Title: Sus scrofa CEBPB (CCAAT/enhancer-binding protein) [E5Q8C6]

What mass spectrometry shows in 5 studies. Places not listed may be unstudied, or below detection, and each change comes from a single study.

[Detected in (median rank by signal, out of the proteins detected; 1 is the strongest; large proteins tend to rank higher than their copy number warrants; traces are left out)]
• lung  no. 1200 of 2800 (2 studies, 430 to 2000)
• lung  no. 3100 of 6100 (1 study)
• pancreatic ductal organoids  no. 4100 of 8300 (1 study)
• liver  no. 3700 of 5600 (1 study)